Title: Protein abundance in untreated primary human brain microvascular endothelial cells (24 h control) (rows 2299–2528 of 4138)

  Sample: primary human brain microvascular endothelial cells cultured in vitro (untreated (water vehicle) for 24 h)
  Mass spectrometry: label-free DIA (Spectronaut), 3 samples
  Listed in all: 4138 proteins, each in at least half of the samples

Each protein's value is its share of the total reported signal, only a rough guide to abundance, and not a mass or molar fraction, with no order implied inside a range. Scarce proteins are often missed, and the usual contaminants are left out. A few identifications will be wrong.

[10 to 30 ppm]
  AAAS
  AARS2
  ABI1
  ACAA1
  ACAP1
  ACOT1
  ADI1
  ADPRS
  AKAP13
  AP1G2
  AP1S1
  AQR
  ARAP3
  ARFGAP1
  ARHGEF7
  ARMCX3
  ASCC2
  ASF1A
  ATG4B
  ATP6V1D
  ATP6V1H
  BCL10
  BCS1L
  CACNA2D1
  CBL
  CD2BP2
  CEBPZ
  CHMP2A
  CIAO2B
  CLPB
  CLPP
  CMBL
  CNPY4
  CPSF3
  CTR9
  CYRIB
  DCAF8
  DCK
  DDX27
  DDX47
  DHX36
  DNAJA1
  DNAJA3
  DNAJC19
  DPM3
  DUSP3
  EEF2K
  EI24
  EIF1
  EIF1AX
  EIF2B2
  EIF2B3
  EIF2B5
  EIF2D
  EIF3M
  EMC7
  EMG1
  ENOPH1
  EXOC2
  EXOSC10
  FADD
  FAF1
  FAH
  FAM162A
  FAR1
  FBXO22
  FTSJ3
  GABPA
  GATAD2B
  GMDS
  GNPNAT1
  GOLIM4
  GRK2
  GSK3A
  GTF2F1
  HAT1
  HCCS
  HIBCH
  HSPA14
  HYI
  IGBP1
  ISOC1
  ITSN1
  JAK1
  KAT6B
  KIF13B
  KNTC1
  KPNA1
  KYAT3
  LAMTOR3
  LANCL2
  LARS2
  LIN7C
  LPCAT1
  LRCH3
  LRRC8C
  MAD1L1
  MCRIP1
  MCU
  MDN1
  METTL26
  MIA3
  MMAB
  MRPL13
  MRPL15
  MRPL2
  MRPL40
  MRPL49
  MRPL53
  MRPS7
  MRPS9
  MSTO1
  MTA1
  MTR
  MTX2
  MYBBP1A
  MYO1D
  NAA25
  NAPG
  NCBP1
  NDRG3
  NELFE
  NFU1
  NHLRC2
  NIP7
  NRM
  NTMT1
  NUP188
  OFD1
  PAPOLA
  PC
  PCYT2
  PDCL
  PDCL3
  PI4K2A
  PITHD1
  POFUT1
  PPCS
  PPP2R5E
  PRR14L
  PSME4
  PTTG1IP
  PUM1
  PYCR2
  PYM1
  QPCTL
  QTRT1
  RAB4A
  RALBP1
  RBFOX2
  RBM12B
  RBM22
  RBMS2
  RBX1
  RER1
  RHOB
  RHOT2
  RIPOR1
  RNF181
  RPE
  RPL39/RPL39P5
  RPP30
  RPS15
  RRAGA
  RRM2B
  RTCA
  SAP30
  SAR1B
  SCAMP2
  SCD
  SEC14L2
  SEH1L
  SELENOF
  SEPTIN8
  SLC16A3
  SLC25A10
  SLC35B2
  SMAD3
  SMCHD1
  SMPD1
  SNX4
  SORBS3
  SPATS2L
  SPCS1
  SPNS1
  SRGAP2
  STK11IP
  STRN3
  STUB1
  STXBP3
  SYMPK
  TAB1
  TACO1
  TAP1
  TELO2
  TEX264
  TIAL1
  TIMM10
  TIMM8B
  TMED1
  TMEM30A
  TOM1
  TP53I11
  TRAPPC1
  TRIM16
  TRIM65
  TSPAN14
  TSPAN3
  TTC38
  TTC4
  TUBB2B
  UACA
  UBE2D1
  UBE2H
  UBE2O
  UBE2Q1
  UBE3A
  UBXN6
  VAMP5
  VPS11
  VPS35L
  VPS52
  WASH3P/WASH2P
  WASHC4
  WDR12
  WDR44
  YARS2
  YME1L1
  YTHDF2
  ZMPSTE24